# FAM91A1 Protein FAM91A1 in Homo sapiens (entries 1 to 278 of 556)

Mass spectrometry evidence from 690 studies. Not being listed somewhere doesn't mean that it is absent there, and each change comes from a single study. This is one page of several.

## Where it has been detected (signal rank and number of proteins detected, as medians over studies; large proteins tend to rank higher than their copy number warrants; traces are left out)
• K029A cells | #530 of 6600 (1 study)
• HCCLM3 cells | #1200 of 5800 (1 study)
• low-grade serous ovarian cancer cells | #950 of 3400 (1 study)
• OVCAR-8 cells | #1300 of 6000 (1 study)
• D283 Med cells | #1700 of 9600 (1 study)
• RKO cells | #1500 of 5900 (7 studies, 460 to 2700)
• SaOS-2 cells | #1400 of 5400 (2 studies, 1300 to 1500)
• bladder cancer cell lines | #1400 of 4900 (1 study)
• Hs 578T cells | #1500 of 5600 (2 studies, 870 to 2100)
• LM2 cells | #1700 of 7400 (1 study)
• OCI-Ly1 cells | #1800 of 7900 (1 study)
• TT cells | #1800 of 8100 (1 study)
• RC-K8 cells | #1800 of 7800 (1 study)
• LNCaP cells | #1600 of 6300 (5 studies, 1400 to 3500)
• MRC-5 cells (Homo sapiens with Simian adenovirus Y25 with Severe acute respiratory syndrome coronavirus 2) | #1600 of 5900 (1 study)
• pancreatic stellate cells | #1400 of 4200 (1 study)
• SNU-C5 cells (Homo sapiens with Escherichia coli) | #2000 of 9100 (1 study)
• BT-549 cells | #1800 of 7000 (3 studies, 1600 to 1800)
• ES-2 cells | #1500 of 4800 (1 study)
• SCaBER cells | #1600 of 5400 (1 study)
• SK-BR-3 cells | #1600 of 5600 (3 studies, 1200 to 3100)
• TIG-3 cells | #1800 of 6700 (1 study)
• BT-474 cells | #1700 of 5800 (4 studies, 1500 to 3000)
• MRC-5 cells | #1700 of 5900 (1 study)
• SNU-C5 cells | #2000 of 8000 (1 study)
• osteosarcoma cells | #1900 of 7100 (1 study)
• VM-Cub-1 cells | #1100 of 2400 (1 study)
• GAMG cells | #1900 of 7000 (2 studies, 1400 to 2300)
• A673 cells | #1700 of 5900 (2 studies, 1700 to 1800)
• HT-29 cells | #1900 of 7100 (6 studies, 760 to 2200)
• A1847 cells | #1500 of 4400 (1 study)
• 1321N1 cells | #2400 of 11000 (1 study)
• RT-112 cells | #1200 of 2600 (2 studies, 1100 to 1300)
• MCF7 and T47D cells | #2000 of 7400 (1 study)
• intestinal epithelial cell monolayers | #1700 of 5500 (1 study)
• ARPE-19 cells | #2200 of 8300 (1 study)
• NALM-6 cells | #2100 of 8100 (1 study)
• NCI-H1568 cells | #2000 of 7200 (1 study)
• MNT-1 cells | #1800 of 5800 (2 studies, 1100 to 2600)
• LS180 cells | #2500 of 11000 (1 study)
• JJN-3 cells | #2200 of 8400 (1 study)
• SW1463 cells | #2200 of 8600 (1 study)
• SW1710 cells | #1200 of 2500 (1 study)
• NCI-H660 cells | #2400 of 9500 (1 study)
• T47D cells | #1900 of 5700 (4 studies, 1800 to 2400)
• Ramos cells | #2000 of 6700 (2 studies, 1100 to 3000)
• urothelial cells (Homo sapiens with BK polyomavirus) | #2200 of 7500 (1 study)
• KURAMOCHI cells | #1800 of 5100 (1 study)
• OVSAHO cells | #1800 of 5000 (1 study)
• SEM cells | #2300 of 8100 (1 study)
• SU.86.86 cells | #2200 of 7900 (1 study)
• LS1034 cells | #2300 of 7900 (1 study)
• SK-MEL-28 cells | #2100 of 7000 (2 studies, 2100 to 2200)
• organotypic epidermis | #2100 of 6700 (1 study)
• melanoma | #2200 of 7400 (2 studies, 1500 to 2900)
• umbilical vein endothelial cells | #2000 of 6200 (2 studies, 390 to 3700)
• Ewing sarcoma xenograft tumors (Homo sapiens with Mus musculus) | #1900 of 5600 (1 study)
• ovarian clear cell carcinoma cells | #2000 of 6100 (1 study)
• urothelial cells | #2300 of 7500 (1 study)
• cervical squamous cell carcinoma cells | #2100 of 6300 (1 study)
• KCNR cells | #2500 of 8700 (1 study)
• Mast97 cells | #2500 of 8700 (1 study)
• PC-3 cells | #2000 of 5800 (10 studies, middle half 1800 to 2700)
• low-grade serous ovarian carcinoma cell lines | #2000 of 5500 (1 study)
• Ewing sarcoma cells | #2300 of 7300 (1 study)
• Huh7 cells (Homo sapiens with MERS coronavirus) | #2200 of 6900 (1 study)
• bone marrow mesenchymal stem cells | #2200 of 7100 (1 study)
• WM239A cells | #2300 of 7200 (1 study)
• fibroblasts (Homo sapiens with human cytomegalovirus) | #2200 of 6600 (1 study)
• giant cell tumor of bone cells | #2300 of 7000 (1 study)
• COR-L24 cells | #2500 of 8500 (1 study)
• A549 cells (Homo sapiens with Simian adenovirus Y25 with Severe acute respiratory syndrome coronavirus 2) | #2200 of 6400 (1 study)
• GP2d cells | #2100 of 6200 (1 study)
• KM12L4a cells | #2000 of 5600 (1 study)
• A549 cells (Homo sapiens with Influenza A virus) | #2300 of 7100 (4 studies, 2000 to 3600)
• iPSC-derived retinal pigment epithelium | #2400 of 7600 (1 study)
• pancreatic tumor | #2500 of 8200 (2 studies, 2300 to 2700)
• Patu-T cells | #1400 of 2800 (1 study)
• 1BR3-hTERT cells | #2400 of 7400 (1 study)
• QBI-293 cells | #2300 of 7000 (1 study)
• enteroids | #2200 of 6300 (1 study)
• HCT-15 cells | #2100 of 5400 (1 study)
• fibroblasts (Homo sapiens with Human betaherpesvirus 5) | #2300 of 6900 (1 study)
• NIH:OVCAR-3 cells | #2000 of 4900 (1 study)
• U2OS cells | #2100 of 5400 (17 studies, middle half 1700 to 2500)
• pancreatic islets | #2200 of 5800 (2 studies, 1900 to 2400)
• A549-hACE2 cells (Homo sapiens with Severe acute respiratory syndrome coronavirus 2) | #2300 of 6700 (1 study)
• osteoblasts | #2400 of 7100 (1 study)
• MDA-MB-231 cells | #2200 of 5700 (23 studies, middle half 1800 to 2500)
• sperm | #2000 of 5000 (4 studies, 690 to 3000)
• MAST109 cells | #2700 of 8700 (1 study)
• LGG275 astrocytoma cells | #2100 of 5300 (1 study)
• HL-60 cells | #2200 of 5500 (2 studies, 950 to 3400)
• 143B cells | #2000 of 4500 (1 study)
• A549-hACE2 cells | #2400 of 6700 (1 study)
• VCaP cells | #2300 of 6300 (2 studies, 1800 to 2800)
• JHOC-5 cells | #2400 of 6900 (2 studies, 1400 to 3400)
• Huh1 cells | #2200 of 5900 (2 studies, 1900 to 2600)
• A431/CCKBR cells | #1700 of 3500 (1 study)
• HPAF-II cells | #2100 of 4900 (1 study)
• NCI-H929 cells | #2700 of 8500 (1 study)
• Hep3B2.1-7 cells | #2400 of 6600 (1 study)
• adipose-derived stem cells | #1600 of 3100 (1 study)
• KM12 cells | #2200 of 5500 (2 studies, 1800 to 2600)
• N/TERT-1 keratinocytes | #2500 of 6900 (1 study)
• kidney tubular epithelial cells | #2800 of 9200 (1 study)
• U-87 MG cells | #2100 of 5200 (4 studies, 1600 to 3300)
• glioma stem cells | #2500 of 7000 (3 studies, 2300 to 3200)
• A-498 cells | #2200 of 5300 (2 studies, 2100 to 2300)
• mammary epithelial and breast cancer cell lines | #2000 of 4300 (1 study)
• KM12SM cells | #2500 of 6700 (1 study)
• KYSE-270 cells | #2700 of 8300 (1 study)
• WPMY-1 cells | #1700 of 3100 (1 study)
• THP-1 macrophages (Homo sapiens with Vaccinia virus) | #2600 of 7200 (1 study)
• foreskin fibroblasts | #2600 of 7200 (1 study)
• limbal epithelial stem cells | #1900 of 4100 (1 study)
• SUM159PT cells | #2300 of 5600 (5 studies, 2000 to 5000)
• T24 cells | #2700 of 7700 (2 studies, 1800 to 3600)
• U-937 cells | #2400 of 6100 (4 studies, 650 to 3600)
• colon cancer cells | #2400 of 6100 (1 study)
• A549 cells | #2500 of 6700 (22 studies, middle half 2200 to 2900)
• PNT1A cells | #2200 of 5300 (1 study)
• MCF-7 cells | #2300 of 5600 (24 studies, middle half 1600 to 2700)
• LNCaP AI cells | #2500 of 6700 (1 study)
• MOLM-13 cells | #2400 of 5800 (3 studies, 2100 to 2500)
• gastric cancer cell lines | #2700 of 7500 (1 study)
• MDA-MB-468 cells | #2500 of 6700 (3 studies, 2500 to 3400)
• GSC456 glioblastoma stem cells | #2600 of 7000 (1 study)
• platelets | #1800 of 3500 (3 studies, 1800 to 2000)
• NCH82 cells | #1600 of 2600 (1 study)
• MDA-MB-231-LM2 cells | #2300 of 5600 (1 study)
• SK-N-SH cells | #1800 of 3300 (1 study)
• A431 cells | #2800 of 7900 (3 studies, 2600 to 3200)
• fibroblasts (Homo sapiens with Murine respirovirus) | #2700 of 7300 (1 study)
• OVCAR-3 cells | #2900 of 8700 (2 studies, 2800 to 3000)
• IGROV1 cells | #2300 of 5200 (1 study)
• 92-1 cells | #1700 of 2900 (1 study)
• RS4;11 cells | #2400 of 5800 (1 study)
• SK-N-SH cells (Homo sapiens with West Nile virus) | #1800 of 3200 (1 study)
• A549 cells (Homo sapiens with Influenza B virus) | #2300 of 5300 (1 study)
• kidney cortex | #2500 of 6200 (1 study)
• hTERT RPE-1 cells | #2800 of 7800 (2 studies, 2300 to 3300)
• intestinal organoid monolayers (Homo sapiens with microbial community) | #2600 of 6300 (1 study)
• OE19 cells | #1800 of 3200 (1 study)
• intermediate monocytes | #2100 of 4100 (1 study)
• H1299 cells | #2800 of 7300 (3 studies, 2400 to 2800)
• H4 cells | #2300 of 5100 (1 study)
• CaOV3 cells | #2300 of 5000 (1 study)
• fibroblasts | #2800 of 7300 (3 studies, 2500 to 3400)
• coronary artery smooth muscle cells | #2100 of 4000 (1 study)
• bone marrow mesenchymal progenitor cells | #1900 of 3500 (1 study)
• HCT116 cells | #2600 of 6100 (22 studies, middle half 2400 to 2900)
• KG-1a cells | #2500 of 6000 (1 study)
• bronchial epithelial cells (Homo sapiens with Severe acute respiratory syndrome coronavirus 2) | #2400 of 5400 (1 study)
• U1 cells (Homo sapiens with Human immunodeficiency virus 1) | #2600 of 6400 (1 study)
• HFFF2 cells (Homo sapiens with Human betaherpesvirus 5) | #2700 of 6800 (1 study)
• UPMD2 cells | #1900 of 3200 (1 study)
• SH-SY5Y cells | #2900 of 7500 (13 studies, middle half 2500 to 3500)
• HPNE cells | #2300 of 4900 (1 study)
• cultured cancer cells | #3000 of 8300 (1 study)
• glioblastoma cells | #2700 of 6800 (4 studies, 1800 to 4100)
• PC-3 and PC-3M cells | #1700 of 2600 (1 study)
• mesenchymal stem cells | #2800 of 6900 (2 studies, 2600 to 2900)
• SNU-423 cells | #2700 of 6600 (1 study)
• KG-1 cells | #2600 of 6000 (1 study)
• SK-N-SH cells (Homo sapiens with Japanese encephalitis virus) | #1900 of 3200 (1 study)
• SK-OV-3 cells | #2300 of 4900 (2 studies)
• HPAC cells | #2600 of 6100 (1 study)
• UM-UC-3 cells | #2400 of 5200 (1 study)
• NLF cells | #2000 of 3600 (1 study)
• LPS141 cells | #2700 of 6600 (1 study)
• exocrine pancreas | #2600 of 5800 (2 studies, 2300 to 2800)
• HT-1080 cells | #2700 of 6200 (4 studies, 2200 to 3200)
• retinal pigment epithelium | #2800 of 7100 (1 study)
• MM.1S cells | #2600 of 5900 (7 studies, 1900 to 3500)
• cancer cell lines | #2800 of 6900 (2 studies, 2700 to 3000)
• HaCaT cells | #3100 of 8400 (3 studies, 2700 to 3500)
• KBM-7 cells | #2900 of 7500 (1 study)
• H1975 cells | #1900 of 3000 (1 study)
• OECM-1 cells | #2800 of 6700 (1 study)
• craniopharyngioma | #2500 of 5300 (1 study)
• NCI-H292 cells | #2600 of 6000 (1 study)
• medulloblastoma | #3100 of 8200 (1 study)
• MCF10A cells | #2900 of 7200 (5 studies, 2100 to 3800)
• lung | #3200 of 8800 (3 studies, 2200 to 3400)
• Calu-3 cells (Homo sapiens with Severe acute respiratory syndrome coronavirus 2) | #2900 of 7400 (4 studies, 2200 to 3800)
• medulloblastoma tumor | #3100 of 8300 (1 study)
• HFFF2 cells | #2800 of 6700 (1 study)
• MEL202 R625G-DEG cells | #3100 of 7900 (1 study)
• A2780 cells | #3000 of 7300 (3 studies, 2500 to 4600)
• HEK293A cells | #2300 of 4400 (1 study)
• dental pulp stem cells | #2300 of 4400 (1 study)
• H441 cells | #3100 of 7700 (2 studies, 3000 to 3100)
• EGI-1 cells | #2700 of 5800 (1 study)
• bone marrow stromal stem cells | #2100 of 3700 (1 study)
• A375 cells | #2700 of 6000 (12 studies, middle half 2400 to 3000)
• blood platelets | #2100 of 3700 (2 studies, 2100 to 2200)
• HLE-B3 cells | #2400 of 4600 (1 study)
• renal proximal tubular epithelial cells (Homo sapiens with BK polyomavirus) | #3000 of 7500 (1 study)
• renal proximal tubular epithelial cells | #3000 of 7500 (1 study)
• bronchial epithelial cells | #2600 of 5500 (1 study)
• T2 cells | #2400 of 4700 (1 study)
• jejunal enterocytes | #2800 of 6200 (1 study)
• bronchial epithelial cells (Homo sapiens with Severe acute respiratory syndrome-related coronavirus) | #2600 of 5400 (1 study)
• MOLT-4 cells | #2600 of 5600 (2 studies, 2500 to 2800)
• lymphoma cell lines | #3400 of 9100 (1 study)
• MKL-1 cells (Homo sapiens with Merkel cell polyomavirus) | #2200 of 3900 (1 study)
• PSN1 cells | #3400 of 8900 (1 study)
• N/TERT keratinocytes | #2400 of 4700 (1 study)
• glioblastoma stem cells | #2100 of 3400 (1 study)
• iPSC-derived macrophages | #3000 of 7200 (2 studies, 3000 to 3100)
• PANC-1 cells | #3000 of 7200 (4 studies, 2400 to 4200)
• NBL-S cells | #2200 of 3900 (1 study)
• KM12C cells | #3000 of 6800 (1 study)
• prostate tumor orthograft (Homo sapiens with Mus musculus) | #2000 of 3000 (1 study)
• esophagus | #2800 of 6000 (1 study)
• HaCaT cells (Homo sapiens with Human alphaherpesvirus 1) | #2700 of 5800 (1 study)
• jejunal enteroids | #3000 of 6700 (1 study)
• AML blasts | #2700 of 5800 (2 studies, 2100 to 3400)
• LP-1 cells | #3300 of 8100 (1 study)
• circulating osteoprogenitor cells | #1900 of 2900 (1 study)
• Kasumi-1 cells | #2600 of 5200 (2 studies, 2000 to 3200)
• KMS-34 cells | #2500 of 4700 (1 study)
• HFFF-TERT fibroblasts (Homo sapiens with Human betaherpesvirus 5) | #3000 of 7000 (2 studies, 3000 to 3100)
• SW1990 cells | #3100 of 7000 (1 study)
• MelJuSo cells | #3000 of 6700 (1 study)
• OPM-2 cells | #3300 of 8100 (1 study)
• Ishikawa cells | #2700 of 5400 (2 studies, 2500 to 2800)
• breast tumor | #2700 of 5400 (2 studies, 2500 to 2900)
• lung adenocarcinoma cells | #3100 of 7100 (2 studies, 2000 to 4200)
• Merkel cell carcinoma xenograft tumor (Homo sapiens with Mus musculus) | #3800 of 11000 (1 study)
• DAOY cells | #2800 of 5900 (2 studies, 2300 to 3400)
• HEK293 cells | #3100 of 7100 (28 studies, middle half 2400 to 3900)
• cancer-associated fibroblasts | #3000 of 6700 (2 studies, 2900 to 3100)
• skeletal muscle fibers | #2100 of 3200 (1 study)
• NB1 cells | #3400 of 8300 (2 studies, 3200 to 3500)
• U251 cells | #3000 of 6600 (2 studies, 2200 to 3900)
• MV4-11 cells | #3000 of 6700 (5 studies, 1400 to 3500)
• HFF-1 cells | #3200 of 7200 (2 studies, 2500 to 3800)
• lentoid bodies | #3500 of 8700 (1 study)
• BT-20 cells | #3400 of 8100 (1 study)
• kidney tubulointerstitium | #3100 of 6800 (1 study)
• mature monocyte-derived dendritic cells (Homo sapiens with human herpesvirus 2) | #2300 of 3800 (1 study)
• JSQ-3 cells | #2100 of 3300 (1 study)
• SK-MEL-2 cells | #3000 of 6600 (1 study)
• SKM-1 cells | #2900 of 6000 (1 study)
• skin fibroblasts | #3200 of 7300 (2 studies, 3000 to 3400)
• induced hepatocytes | #2900 of 5900 (1 study)
• SCC61 cells | #2200 of 3300 (1 study)
• endothelial cells | #2500 of 4300 (1 study)
• differentiated neural progenitor cells | #2900 of 5900 (1 study)
• OV81.2 cells | #3200 of 7200 (1 study)
• Jurkat cells | #3100 of 6700 (12 studies, middle half 2300 to 3500)
• DLD-1 cells | #2800 of 5600 (6 studies, 1200 to 3200)
• AC16 cells | #3000 of 6500 (2 studies, 3000 to 3100)
• AGS cells | #2700 of 5300 (3 studies, 2500 to 3400)
• exocrine pancreas parenchyma | #2900 of 5900 (1 study)
• keratinocytes | #2500 of 4200 (3 studies, 2100 to 2700)
• cholangiocytes | #3300 of 7500 (1 study)
• HCC1937 cells | #2400 of 4100 (1 study)
• pleura | #2800 of 5500 (1 study)
• OE33 cells | #2600 of 4600 (2 studies, 2200 to 2900)
• BE(2)-C cells | #3300 of 7400 (1 study)
• macrophages | #2400 of 3900 (1 study)
• 293T cells (Homo sapiens with Severe acute respiratory syndrome coronavirus 2) | #3300 of 7600 (1 study)
• 293T cells | #3400 of 7600 (1 study)
• BJ-5ta cells | #3100 of 6400 (1 study)
• HMy2.C1R cells | #3400 of 7700 (1 study)
• ME-1 cells | #2900 of 5800 (1 study)
• SK-N-SH cells (Homo sapiens with Severe acute respiratory syndrome coronavirus 2) | #2600 of 4600 (1 study)
• prostate cancer organoids | #3300 of 7100 (1 study)
• blood neutrophils | #2800 of 5000 (1 study)
• SW620 cells | #3300 of 7300 (2 studies, 3000 to 3600)
• metastatic pancreatic ductal adenocarcinoma tumor | #3300 of 7000 (1 study)
• monocyte-derived macrophages | #3000 of 5700 (4 studies, 2500 to 3200)
• colon organoids | #2900 of 5400 (2 studies, 1700 to 4000)
• placenta barrier model | #3300 of 7000 (1 study)
• C-28/I2 cells | #2400 of 3800 (1 study)